## LINGO2, Leucine-rich repeat and immunoglobulin-like domain-containing nogo receptor-interacting protein 2 in Homo sapiens [Q7L985]

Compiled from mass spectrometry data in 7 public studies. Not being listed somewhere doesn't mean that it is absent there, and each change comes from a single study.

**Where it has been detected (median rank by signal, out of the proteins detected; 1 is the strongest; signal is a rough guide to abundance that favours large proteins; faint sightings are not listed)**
* temporal cortex; no. 2700 of 4300 (1 study)
* COR-L24 cells; no. 4100 of 8500 (1 study)
* prefrontal cortex; no. 5300 of 8500 (1 study)
* medulloblastoma; no. 5200 of 8200 (1 study)
* medulloblastoma tumor; no. 5300 of 8300 (1 study)

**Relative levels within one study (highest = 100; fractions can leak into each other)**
* COR-L24 cells 100, KYSE-270 cells 3

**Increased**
* human KOLF2.1J iPSCs differentiated into neurons in culture | day 21 of neuronal differentiation vs undifferentiated iPSCs | quantified only in day 21 (n=5)
* human KOLF2.1J iPSCs differentiated into neurons in culture | day 28 of neuronal differentiation vs undifferentiated iPSCs | quantified only in day 28 (n=5)

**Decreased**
* frontal cortex tissue homogenates from human donors | Alzheimer's disease (Braak 4-6) vs non-demented controls (Braak 0-3) | 1.5x (n=30)
* human iPSC-derived (KOLF2.1J) neurons differentiated for 21 days | H1N1 (MOI 5, 48 h) vs mock infection | quantified only in mock 48 h (n=3)
* laser-microdissected grey matter of temporal cortex from human post-mortem brain | semantic dementia vs non-demented controls | 1.7x (n=22)